Title: Metabolites identified in dark brick tea (Camellia sinensis)

Dark brick tea is one of the compressed, microbially post-fermented Chinese dark teas made from Camellia sinensis leaves. Leaves were extracted and analysed by liquid chromatography with tandem mass spectrometry, and compounds were named by matching their fragment spectra against spectral libraries.

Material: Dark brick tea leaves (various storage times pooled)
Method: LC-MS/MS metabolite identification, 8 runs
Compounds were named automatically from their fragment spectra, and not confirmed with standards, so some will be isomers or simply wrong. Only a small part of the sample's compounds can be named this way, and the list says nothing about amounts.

compound	runs identified in
Gallic acid	8/8
Glutamic acid	8/8
Glycerophosphocholine	8/8
Quinic acid	8/8
Arginine	6/8
Aspartic acid	6/8
4-Guanidinobutanoic acid	5/8
Loliolide	5/8
Guanine	4/8
N-Acetylglutamic acid	2/8

Most matches are small polar compounds: organic acids such as gallic and quinic acid, and the amino acids glutamate, aspartate and arginine, together with the arginine-related metabolite 4-guanidinobutanoic acid. Because identification relies on library matching, the list is short and covers only part of the tea's chemistry.